CHLRE_17g723250v5, Uncharacterized protein in Chlamydomonas reinhardtii

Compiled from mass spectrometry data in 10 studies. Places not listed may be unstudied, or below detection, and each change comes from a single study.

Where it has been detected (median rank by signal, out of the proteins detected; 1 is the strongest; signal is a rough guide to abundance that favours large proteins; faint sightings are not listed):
• cultured cells  rank 1400 of 2700 (9 studies, middle half 1200 to 1500)

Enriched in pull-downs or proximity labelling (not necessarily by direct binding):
• uL5c-HA pull-down vs untagged control, both at 25 °C [anti-HA pull-downs of plastid ribosomes (uL5c-HA) from Chlamydomonas reinhardtii CC-1690 cells vs anti-HA pull-downs from Chlamydomonas reinhardtii CC-1690 cells without HA-tagged protein]: 11× (n=3)
• uL5c-HA pull-down vs untagged control, both after 15 min at 40 °C [anti-HA pull-downs of plastid ribosomes (uL5c-HA) from Chlamydomonas reinhardtii CC-1690 cells vs anti-HA pull-downs from Chlamydomonas reinhardtii CC-1690 cells without HA-tagged protein]: 13× (n=3)
• uL5c-HA pull-down vs untagged control, both after 180 min at 40 °C [anti-HA pull-downs of plastid ribosomes (uL5c-HA) from Chlamydomonas reinhardtii CC-1690 cells vs anti-HA pull-downs from Chlamydomonas reinhardtii CC-1690 cells without HA-tagged protein]: 53× (n=3)